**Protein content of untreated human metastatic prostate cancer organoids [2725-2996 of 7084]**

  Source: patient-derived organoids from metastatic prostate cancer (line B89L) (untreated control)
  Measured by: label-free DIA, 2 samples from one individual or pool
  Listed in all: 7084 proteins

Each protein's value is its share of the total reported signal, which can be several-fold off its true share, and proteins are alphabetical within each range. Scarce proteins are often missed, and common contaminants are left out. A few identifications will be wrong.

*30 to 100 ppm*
  ABCC1, Multidrug resistance-associated protein 1 [P33527]
  ABLIM1, Actin-binding LIM protein 1 [O14639]
  ABR, Active breakpoint cluster region-related protein [Q12979]
  ACP2, Lysosomal acid phosphatase [P11117]
  ACSL5, Long-chain-fatty-acid--CoA ligase 5 [Q9ULC5]
  AIG1, Androgen-induced gene 1 protein [Q9NVV5]
  AK1, Adenylate kinase isoenzyme 1 [P00568]
  AKAP8, A-kinase anchor protein 8 [O43823]
  ALDH2, Aldehyde dehydrogenase, mitochondrial [P05091]
  ALDH4A1, Delta-1-pyrroline-5-carboxylate dehydrogenase, mitochondrial [P30038]
  ALKBH5, RNA demethylase ALKBH5 [Q6P6C2]
  ALMS1, Centrosome-associated protein ALMS1 [Q8TCU4]
  ANAPC7, Anaphase-promoting complex subunit 7 [Q9UJX3]
  ANP32E, Acidic leucine-rich nuclear phosphoprotein 32 family member E [Q9BTT0]
  AP3S1, AP-3 complex subunit sigma-1 [Q92572]
  APP, Amyloid-beta precursor protein [P05067]
  ARFGEF1, Brefeldin A-inhibited guanine nucleotide-exchange protein 1 [Q9Y6D6]
  ARL6IP4, ADP-ribosylation factor-like protein 6-interacting protein 4 [Q66PJ3]
  ASH2L, Set1/Ash2 histone methyltransferase complex subunit ASH2 [Q9UBL3]
  ATG9A, Autophagy-related protein 9A [Q7Z3C6]
  ATL2, Atlastin-2 [Q8NHH9]
  ATP2B1, Plasma membrane calcium-transporting ATPase 1 [P20020]
  ATP5F1D, ATP synthase F(1) complex subunit delta, mitochondrial [P30049]
  ATP6V1C1, V-type proton ATPase subunit C 1 [P21283]
  BANF1, Barrier-to-autointegration factor [O75531]
  BIN3, Bridging integrator 3 [Q9NQY0]
  BORCS6, BLOC-1-related complex subunit 6 [Q96GS4]
  BSG, Basigin [P35613]
  BYSL, Bystin [Q13895]
  C17orf75, Protein Njmu-R1 [Q9HAS0]
  CA8, Carbonic anhydrase-related protein [P35219]
  CC2D1A, Coiled-coil and C2 domain-containing protein 1A [Q6P1N0]
  CCDC71L, Coiled-coil domain-containing protein 71L [Q8N9Z2]
  CCDC91, Coiled-coil domain-containing protein 91 [Q7Z6B0]
  CCND1, G1/S-specific cyclin-D1 [P24385]
  CD2AP, CD2-associated protein [Q9Y5K6]
  CDK2, Cyclin-dependent kinase 2 [P24941]
  CDKN2AIP, CDKN2A-interacting protein [Q9NXV6]
  CELF1, CUGBP Elav-like family member 1 [Q92879]
  CFDP1, Craniofacial development protein 1 [Q9UEE9]
  CHMP1A, Charged multivesicular body protein 1a [Q9HD42]
  CHORDC1, Cysteine and histidine-rich domain-containing protein 1 [Q9UHD1]
  CIAO3, Cytosolic iron-sulfur assembly component 3 [Q9H6Q4]
  CLPX, ATP-dependent clpX-like chaperone, mitochondrial [O76031]
  CLUH, Clustered mitochondria protein homolog [O75153]
  CMC1, COX assembly mitochondrial protein homolog [Q7Z7K0]
  CNBP, CCHC-type zinc finger nucleic acid binding protein [P62633]
  COL6A1, Collagen alpha-1(VI) chain [P12109]
  COLGALT2, Procollagen galactosyltransferase 2 [Q8IYK4]
  COTL1, Coactosin-like protein [Q14019]
  CPSF1, Cleavage and polyadenylation specificity factor subunit 1 [Q10570]
  CRYBG1, Beta/gamma crystallin domain-containing protein 1 [Q9Y4K1]
  CUL2, Cullin-2 [Q13617]
  CUX1, Homeobox protein cut-like 1 [P39880]
  CYBC1, Cytochrome b-245 chaperone 1 [Q9BQA9]
  CYP20A1, Cytochrome P450 20A1 [Q6UW02]
  CYP2J2, Cytochrome P450 2J2 [P51589]
  D2HGDH, D-2-hydroxyglutarate dehydrogenase, mitochondrial [Q8N465]
  DERA, Deoxyribose-phosphate aldolase [Q9Y315]
  DFFA, DNA fragmentation factor subunit alpha [O00273]
  DGKA, Diacylglycerol kinase alpha [P23743]
  DHRS7B, Dehydrogenase/reductase SDR family member 7B [Q6IAN0]
  DHTKD1, 2-oxoadipate dehydrogenase complex component E1 [Q96HY7]
  DIS3, Exosome complex exonuclease RRP44 [Q9Y2L1]
  DIS3L2, DIS3-like exonuclease 2 [Q8IYB7]
  DLGAP4, Disks large-associated protein 4 [Q9Y2H0]
  DNAJC19, Mitochondrial import inner membrane translocase subunit TIM14 [Q96DA6]
  DUSP23, Dual specificity protein phosphatase 23 [Q9BVJ7]
  EBNA1BP2, Probable rRNA-processing protein EBP2 [Q99848]
  EEA1, Early endosome antigen 1 [Q15075]
  ELAC2, Zinc phosphodiesterase ELAC protein 2 [Q9BQ52]
  ELF3, ETS-related transcription factor Elf-3 [P78545]
  EPC1, Enhancer of polycomb homolog 1 [Q9H2F5]
  EPDR1, Mammalian ependymin-related protein 1 [Q9UM22]
  EPHB3, Ephrin type-B receptor 3 [P54753]
  EPHX2, Bifunctional epoxide hydrolase 2 [P34913]
  ERH, Enhancer of rudimentary homolog [P84090]
  ERLEC1, Endoplasmic reticulum lectin 1 [Q96DZ1]
  ERLIN1, Erlin-1 [O75477]
  EVPL, Envoplakin [Q92817]
  EXOSC7, Exosome complex component RRP42 [Q15024]
  FAM120B, Constitutive coactivator of peroxisome proliferator-activated receptor gamma [Q96EK7]
  FAM98A, Protein FAM98A [Q8NCA5]
  FBXW9, F-box/WD repeat-containing protein 9 [Q5XUX1]
  GADD45GIP1, Large ribosomal subunit protein mL64 [Q8TAE8]
  GALNT12, Polypeptide N-acetylgalactosaminyltransferase 12 [Q8IXK2]
  GCC1, GRIP and coiled-coil domain-containing protein 1 [Q96CN9]
  GGA1, ADP-ribosylation factor-binding protein GGA1 [Q9UJY5]
  GGCX, Vitamin K-dependent gamma-carboxylase [P38435]
  GLRX, Glutaredoxin-1 [P35754]
  GLTP, Glycolipid transfer protein [Q9NZD2]
  GNG7, Guanine nucleotide-binding protein G(I)/G(S)/G(O) subunit gamma-7 [O60262]
  GNL3, Guanine nucleotide-binding protein-like 3 [Q9BVP2]
  GOLT1B, Vesicle transport protein GOT1B [Q9Y3E0]
  GOSR2, Golgi SNAP receptor complex member 2 [O14653]
  GPD1L, Glycerol-3-phosphate dehydrogenase 1-like protein [Q8N335]
  GPHN, Gephyrin [Q9NQX3]
  H1-2, Histone H1.2 [P16403]
  HEATR5B, HEAT repeat-containing protein 5B [Q9P2D3]
  HELZ2, 3'-5' exoribonuclease HELZ2 [Q9BYK8]
  HLA-A, HLA class I histocompatibility antigen, A alpha chain [P04439]
  HNRNPLL, Heterogeneous nuclear ribonucleoprotein L-like [Q8WVV9]
  HTRA2, Serine protease HTRA2, mitochondrial [O43464]
  ILK, Scaffold protein ILK [Q13418]
  ISG15, Ubiquitin-like protein ISG15 [P05161]
  ITGA6, Integrin alpha-6 [P23229]
  ITGAV, Integrin alpha-V [P06756]
  ITGB2, Integrin beta-2 [P05107]
  KCMF1, E3 ubiquitin-protein ligase KCMF1 [Q9P0J7]
  KIAA0319L, Dyslexia-associated protein KIAA0319-like protein [Q8IZA0]
  KLC4, Kinesin light chain 4 [Q9NSK0]
  LAMA5, Laminin subunit alpha-5 [O15230]
  LAMTOR1, Ragulator complex protein LAMTOR1 [Q6IAA8]
  LAMTOR2, Ragulator complex protein LAMTOR2 [Q9Y2Q5]
  LBR, Delta(14)-sterol reductase LBR [Q14739]
  LENG9, Leukocyte receptor cluster member 9 [Q96B70]
  LIMD1, LIM domain-containing protein 1 [Q9UGP4]
  LMAN2L, VIP36-like protein [Q9H0V9]
  LRRC1, Leucine-rich repeat-containing protein 1 [Q9BTT6]
  LRRC20, Leucine-rich repeat-containing protein 20 [Q8TCA0]
  LRRC40, Leucine-rich repeat-containing protein 40 [Q9H9A6]
  LRRC8C, Volume-regulated anion channel subunit LRRC8C [Q8TDW0]
  LYAR, Cell growth-regulating nucleolar protein [Q9NX58]
  MAP2K4, Dual specificity mitogen-activated protein kinase kinase 4 [P45985]
  MAP7, Ensconsin [Q14244]
  MAPDA, N6-Methyl-AMP deaminase [Q6DHV7]
  MAPRE3, Microtubule-associated protein RP/EB family member 3 [Q9UPY8]
  MARCKSL1, MARCKS-related protein [P49006]
  MCM6, DNA replication licensing factor MCM6 [Q14566]
  MEAK7, MTOR-associated protein MEAK7 [Q6P9B6]
  MFSD6, Major facilitator superfamily domain-containing protein 6 [Q6ZSS7]
  MIA2, Melanoma inhibitory activity protein 2 [Q96PC5]
  MICALL2, MICAL-like protein 2 [Q8IY33]
  MICOS13, MICOS complex subunit MIC13 [Q5XKP0]
  MICU1, Calcium uptake protein 1, mitochondrial [Q9BPX6]
  MLPH, Melanophilin [Q9BV36]
  MRI1, Methylthioribose-1-phosphate isomerase [Q9BV20]
  MRPL43, Large ribosomal subunit protein mL43 [Q8N983]
  MRPL49, Large ribosomal subunit protein mL49 [Q13405]
  MRTO4, mRNA turnover protein 4 homolog [Q9UKD2]
  MSH3, DNA mismatch repair protein Msh3 [P20585]
  MSI2, RNA-binding protein Musashi homolog 2 [Q96DH6]
  MT-CO1, Cytochrome c oxidase subunit 1 [P00395]
  MTA2, Metastasis-associated protein MTA2 [O94776]
  NAA35, N-alpha-acetyltransferase 35, NatC auxiliary subunit [Q5VZE5]
  NCAPD2, Condensin complex subunit 1 [Q15021]
  NDRG2, Protein NDRG2 [Q9UN36]
  NDUFA3, NADH dehydrogenase [ubiquinone] 1 alpha subcomplex subunit 3 [O95167]
  NECTIN2, Nectin-2 [Q92692]
  NEK7, Serine/threonine-protein kinase Nek7 [Q8TDX7]
  NKAP, NF-kappa-B-activating protein [Q8N5F7]
  NOL9, Polynucleotide 5'-hydroxyl-kinase NOL9 [Q5SY16]
  NOP2, 28S rRNA (cytosine(4447)-C(5))-methyltransferase [P46087]
  NOS1AP, Carboxyl-terminal PDZ ligand of neuronal nitric oxide synthase protein [O75052]
  NOTCH2, Neurogenic locus notch homolog protein 2 [Q04721]
  NSL1, Kinetochore-associated protein NSL1 homolog [Q96IY1]
  NUBP2, Cytosolic Fe-S cluster assembly factor NUBP2 [Q9Y5Y2]
  NUP214, Nuclear pore complex protein Nup214 [P35658]
  NUP85, Nuclear pore complex protein Nup85 [Q9BW27]
  OARD1, ADP-ribose glycohydrolase OARD1 [Q9Y530]
  OCLN, Occludin [Q16625]
  OGDHL, 2-oxoglutarate dehydrogenase-like, mitochondrial [Q9ULD0]
  OXR1, Oxidation resistance protein 1 [Q8N573]
  PANK4, 4'-phosphopantetheine phosphatase [Q9NVE7]
  PARD6B, Partitioning defective 6 homolog beta [Q9BYG5]
  PDCD11, Protein RRP5 homolog [Q14690]
  PDCL3, Phosducin-like protein 3 [Q9H2J4]
  PEX1, Peroxisomal ATPase PEX1 [O43933]
  PFAS, Phosphoribosylformylglycinamidine synthase [O15067]
  PHC2, Polyhomeotic-like protein 2 [Q8IXK0]
  PHIP, PH-interacting protein [Q8WWQ0]
  PIN4, Peptidyl-prolyl cis-trans isomerase NIMA-interacting 4 [Q9Y237]
  PITHD1, PITH domain-containing protein 1 [Q9GZP4]
  PKP4, Plakophilin-4 [Q99569]
  PLAA, Phospholipase A-2-activating protein [Q9Y263]
  PLEKHA7, Pleckstrin homology domain-containing family A member 7 [Q6IQ23]
  PLEKHF2, Pleckstrin homology domain-containing family F member 2 [Q9H8W4]
  PMVK, Phosphomevalonate kinase [Q15126]
  POF1B, Protein POF1B [Q8WVV4]
  POGZ, Pogo transposable element with ZNF domain [Q7Z3K3]
  POLR2G, DNA-directed RNA polymerase II subunit RPB7 [P62487]
  PPIF, Peptidyl-prolyl cis-trans isomerase F, mitochondrial [P30405]
  PPM1G, Protein phosphatase 1G [O15355]
  PPP1R3G, Protein phosphatase 1 regulatory subunit 3G [B7ZBB8]
  PPP2R5C/PPP2R5D, Serine/threonine-protein phosphatase 2A 56 kDa regulatory subunit gamma isoform [Q13362]
  PRDM10, PR domain zinc finger protein 10 [Q9NQV6]
  PRKACB, cAMP-dependent protein kinase catalytic subunit beta [P22694]
  PRPF38A, Pre-mRNA-splicing factor 38A [Q8NAV1]
  PSMG3, Proteasome assembly chaperone 3 [Q9BT73]
  PTK2, Focal adhesion kinase 1 [Q05397]
  PTPRN2, Receptor-type tyrosine-protein phosphatase N2 [Q92932]
  PXN, Paxillin [P49023]
  RAB2B, Ras-related protein Rab-2B [Q8WUD1]
  RAB35, Ras-related protein Rab-35 [Q15286]
  RAB39A, Ras-related protein Rab-39A [Q14964]
  RABGGTB, Geranylgeranyl transferase type-2 subunit beta [P53611]
  RANBP9, Ran-binding protein 9 [Q96S59]
  RBM17, Splicing factor 45 [Q96I25]
  RBM5, RNA-binding protein 5 [P52756]
  RETSAT, All-trans-retinol 13,14-reductase [Q6NUM9]
  RFC2, Replication factor C subunit 2 [P35250]
  RNF213, E3 ubiquitin-protein ligase RNF213 [Q63HN8]
  RPL26L1, Ribosomal protein uL24-like [Q9UNX3]
  RPS6KA3, Ribosomal protein S6 kinase alpha-3 [P51812]
  RRS1, Ribosome biogenesis regulatory protein homolog [Q15050]
  RSPO1, R-spondin-1 [Q2MKA7]
  RSU1, Ras suppressor protein 1 [Q15404]
  RUFY2, RUN and FYVE domain-containing protein 2 [Q8WXA3]
  SCAMP1, Secretory carrier-associated membrane protein 1 [O15126]
  SCYL3, Protein-associating with the carboxyl-terminal domain of ezrin [Q8IZE3]
  SDF2L1, Stromal cell-derived factor 2-like protein 1 [Q9HCN8]
  SELENOO, Protein adenylyltransferase SelO, mitochondrial [Q9BVL4]
  SIGIRR, Single Ig IL-1-related receptor [Q6IA17]
  SLC27A1, Long-chain fatty acid transport protein 1 [Q6PCB7]
  SLC27A3, Long-chain fatty acid transport protein 3 [Q5K4L6]
  SLC6A8, Sodium- and chloride-dependent creatine transporter 1 [P48029]
  SMAP2, Stromal membrane-associated protein 2 [Q8WU79]
  SMYD3, Histone-lysine N-methyltransferase SMYD3 [Q9H7B4]
  SMYD5, Protein-lysine N-trimethyltransferase SMYD5 [Q6GMV2]
  SNF8, Vacuolar-sorting protein SNF8 [Q96H20]
  SORBS2, Sorbin and SH3 domain-containing protein 2 [O94875]
  SPG21, Maspardin [Q9NZD8]
  SPRYD7, SPRY domain-containing protein 7 [Q5W111]
  SQLE, Squalene monooxygenase [Q14534]
  SRPK2, SRSF protein kinase 2 [P78362]
  SRSF4, Serine/arginine-rich splicing factor 4 [Q08170]
  STARD3NL, STARD3 N-terminal-like protein [O95772]
  STEAP4, Metalloreductase STEAP4 [Q687X5]
  STX17, Syntaxin-17 [P56962]
  STXBP3, Syntaxin-binding protein 3 [O00186]
  SUPV3L1, ATP-dependent RNA helicase SUPV3L1, mitochondrial [Q8IYB8]
  SYNJ2BP, Synaptojanin-2-binding protein [P57105]
  TACC2, Transforming acidic coiled-coil-containing protein 2 [O95359]
  TAP2, Antigen peptide transporter 2 [Q03519]
  TBC1D4, TBC1 domain family member 4 [O60343]
  TBC1D8B, TBC1 domain family member 8B [Q0IIM8]
  TCEA3, Transcription elongation factor A protein 3 [O75764]
  TECPR1, Tectonin beta-propeller repeat-containing protein 1 [Q7Z6L1]
  TEX264, Testis-expressed protein 264 [Q9Y6I9]
  TFB1M, Dimethyladenosine transferase 1, mitochondrial [Q8WVM0]
  TGOLN2, Trans-Golgi network integral membrane protein 2 [O43493]
  THOC3, THO complex subunit 3 [Q96J01]
  THOC5, THO complex subunit 5 [Q13769]
  THOC6, THO complex subunit 6 [Q86W42]
  TIMM23, Mitochondrial import inner membrane translocase subunit Tim23 [O14925]
  TLCD1, TLC domain-containing protein 1 [Q96CP7]
  TM7SF2, Delta(14)-sterol reductase TM7SF2 [O76062]
  TMED8, Protein TMED8 [Q6PL24]
  TMEM245, Transmembrane protein 245 [Q9H330]
  TMEM70, Transmembrane protein 70, mitochondrial [Q9BUB7]
  TMF1, TATA element modulatory factor [P82094]
  TMX3, Protein disulfide-isomerase TMX3 [Q96JJ7]
  TOP2B, DNA topoisomerase 2-beta [Q02880]
  TRAPPC11, Trafficking protein particle complex subunit 11 [Q7Z392]
  TSFM, Elongation factor Ts, mitochondrial [P43897]
  TSR1, Pre-rRNA-processing protein TSR1 homolog [Q2NL82]
  TUBGCP3, Gamma-tubulin complex component 3 [Q96CW5]
  TXNL4A, Thioredoxin-like protein 4A [P83876]
  UBAP2L, Ubiquitin-associated protein 2-like [Q14157]
  UBE2A, Ubiquitin-conjugating enzyme E2 A [P49459]
  UBE2V2, Ubiquitin-conjugating enzyme E2 variant 2 [Q15819]
  VPS36, Vacuolar protein-sorting-associated protein 36 [Q86VN1]
  VRK1, Serine/threonine-protein kinase VRK1 [Q99986]
  WDR11, WD repeat-containing protein 11 [Q9BZH6]
  WDR26, WD repeat-containing protein 26 [Q9H7D7]
  WDR3, WD repeat-containing protein 3 [Q9UNX4]
  WDR33, pre-mRNA 3' end processing protein WDR33 [Q9C0J8]
  WDR82, WD repeat-containing protein 82 [Q6UXN9]
  ZC3H14, Zinc finger CCCH domain-containing protein 14 [Q6PJT7]
  ZC3H15, Zinc finger CCCH domain-containing protein 15 [Q8WU90]
  ZNF316, Zinc finger protein 316 [A6NFI3]
  ZNF638, Zinc finger protein 638 [Q14966]